## Rabbit reticulocyte lysate proteins co-purifying with Oxa1 presequence–DHFR versus DHFR alone

Mouse dihydrofolate reductase (DHFR) was made in rabbit reticulocyte lysate either alone or fused to the presequence of yeast Oxa1, an inner mitochondrial membrane insertase whose presequence belongs to a class linked to efficient import. The translation products were pulled down with anti-DHFR antibodies under mild conditions and co-purifying lysate proteins were identified. Proteins enriched with the fusion are candidate cytosolic targeting factors that recognize the presequence.

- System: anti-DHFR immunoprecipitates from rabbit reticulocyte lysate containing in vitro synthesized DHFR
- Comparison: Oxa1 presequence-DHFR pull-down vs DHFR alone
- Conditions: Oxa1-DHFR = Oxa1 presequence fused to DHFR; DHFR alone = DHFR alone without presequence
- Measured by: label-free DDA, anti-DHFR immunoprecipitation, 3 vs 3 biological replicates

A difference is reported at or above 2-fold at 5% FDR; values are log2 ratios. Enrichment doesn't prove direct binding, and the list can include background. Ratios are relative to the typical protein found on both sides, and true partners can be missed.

Of 1025 proteins tested, 52 were enriched.

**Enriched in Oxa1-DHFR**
- Translationally-controlled tumor protein (TPT1) [P43348] — +1.0

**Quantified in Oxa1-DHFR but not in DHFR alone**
- Sperm antigen with calponin homology and coiled-coil domains 1 (SPECC1) [A0A5F9CZP2] — 3/3 replicates
- Heat shock protein family A (Hsp70) member 8 (A0A5F9DTH8) — 3/3 replicates
- Proliferating cell nuclear antigen (PCNA) [G1SKZ3] — 3/3 replicates
- RAB6A, member RAS oncogene family (RAB6A) [A0A5F9DB45] — 3/3 replicates
- Eukaryotic elongation factor, selenocysteine-tRNA specific (EEFSEC) [G1TBT2] — 3/3 replicates
- F-actin-capping protein subunit beta (CAPZB) [G1T7Y7] — 3/3 replicates
- phosphatidate phosphatase (LPIN2) [G1SX75] — 3/3 replicates
- ADF-H domain-containing protein (CFL2) [G1SX37] — 3/3 replicates
- Importin subunit alpha (KPNA6) [G1TE61] — 3/3 replicates
- Ubiquitin conjugating enzyme E2 Z (UBE2Z) [A0A5F9C9B1] — 3/3 replicates
- Armadillo repeat containing 6 (ARMC6) [G1U577] — 3/3 replicates
- Biliverdin reductase A (BLVRA) [A0A5F9CXN0] — 3/3 replicates
- GMP reductase (GMPR) [G1TEA5] — 3/3 replicates
- PAN2-PAN3 deadenylation complex subunit PAN3 (PAN3) [G1U195] — 3/3 replicates
- 14 kDa phosphohistidine phosphatase (PHPT1) [P83468] — 3/3 replicates
- CCR4-NOT transcription complex subunit 2 (CNOT2) [G1SY91] — 3/3 replicates
- 5-nucleotidase (NT5C3A) [A0A5F9CGM9] — 3/3 replicates
- protein-histidine N-methyltransferase (SETD3) [G1T459] — 3/3 replicates
- Corticosteroid-binding globulin (SERPINA6) [P23775] — 3/3 replicates
- Adenosine kinase (ADK) [G1SY88] — 3/3 replicates
- Poly(ADP-ribose) polymerase family member 9 (PARP9) [U3KMB3] — 3/3 replicates
- Tubulin gamma 1 (TUBG1) [A0A5F9CAM2] — 3/3 replicates
- Vesicle-fusing ATPase (NSF) [A0A5F9C4Z2] — 3/3 replicates
- Tudor domain-containing protein 3 (TDRD3) [G1T721] — 3/3 replicates
- Family with sequence similarity 114 member A2 (FAM114A2) [A0A5F9C8H7] — 3/3 replicates
- Heparin cofactor 2 (SERPIND1) [P47776] — 3/3 replicates
- Coagulation factor XIII B chain (F13B) [G1SEL4] — 3/3 replicates
- Ubiquitin family domain containing 1 (UBFD1) [A0A5F9CBS4] — 3/3 replicates
- Rieske Fe-S domain containing (RFESD) [G1T066] — 3/3 replicates
- Complement C3 (LOC100346672) [G1SYK4] — 3/3 replicates
- Nucleoporin 153 (NUP153) [G1SIZ4] — 3/3 replicates
- Methionine aminopeptidase (METAP1) [G1SLE6] — 3/3 replicates
- Formin homology 2 domain containing 1 (FHOD1) [G1TP57] — 3/3 replicates
- MOB family member 4, phocein (G1SI55) — 3/3 replicates
- inorganic diphosphatase (PPA1) [G1TAP1] — 3/3 replicates
- Malate dehydrogenase (MDH1) [G1SQG5] — 3/3 replicates
- Cocaine esterase (CES2) [P14943] — 3/3 replicates
- F-box only protein (FBXO9) [G1U4R6] — 3/3 replicates
- R3H domain-containing protein (R3HCC1) [A0A5F9DB50] — 3/3 replicates
- Ragulator complex protein LAMTOR1 (LAMTOR1) [G1SCR0] — 3/3 replicates
- Citron Rho-interacting kinase (CIT) [G1TBF8] — 3/3 replicates
- Cullin-5 (CUL5) [Q29425] — 3/3 replicates
- Spectrin beta chain (SPTB) [G1SD01] — 3/3 replicates
- LPS responsive beige-like anchor protein (LRBA) [A0A5F9CP94] — 3/3 replicates
- Thioredoxin domain-containing protein (PRDX3) [A0A5F9C1C3] — 3/3 replicates
- Ankyrin repeat domain 17 (ANKRD17) [G1U993] — 3/3 replicates
- LIM and senescent cell antigen-like-containing domain protein (LIMS2) [U3KNU3] — 3/3 replicates
- HEAT repeat containing 3 (HEATR3) [G1T6W0] — 3/3 replicates
- X-prolyl aminopeptidase 1 (XPNPEP1) [A0A5F9C9M4] — 3/3 replicates
- GB1/RHD3-type G domain-containing protein (G1SVL5) — 3/3 replicates
- Nardilysin convertase (NRDC) [G1U5W5] — 3/3 replicates

The chaperone HSPA8 (Hsc70) was detected with the Oxa1 fusion but not with DHFR alone, in line with chaperone binding to the hydrophobic, amphipathic presequence. Many other enriched proteins, such as PCNA and RAB6A, were not detected in the DHFR-only pull-down and may reflect weak or indirect associations.